Title: Arabidopsis thaliana XXT2 – Xyloglucan 6-xylosyltransferase 2 [O22775]

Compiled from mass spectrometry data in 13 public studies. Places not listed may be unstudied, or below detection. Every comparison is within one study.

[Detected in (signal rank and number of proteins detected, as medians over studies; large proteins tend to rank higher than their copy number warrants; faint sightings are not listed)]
  leaf	#1900 of 3800 (2 studies, 1800 to 2000)
  root	#2500 of 6600 (5 studies, 980 to 4800)
  shoot	#2300 of 5000 (2 studies, 2200 to 2300)
  seed	#3300 of 7800 (1 study)
  whole plant	#3600 of 7300 (2 studies, 2500 to 4800)
  seedling	#3400 of 5600 (2 studies, 2700 to 4100)

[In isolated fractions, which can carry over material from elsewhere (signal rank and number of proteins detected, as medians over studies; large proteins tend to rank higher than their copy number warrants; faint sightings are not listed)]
  root, plasma membrane	#1300 of 4800 (1 study)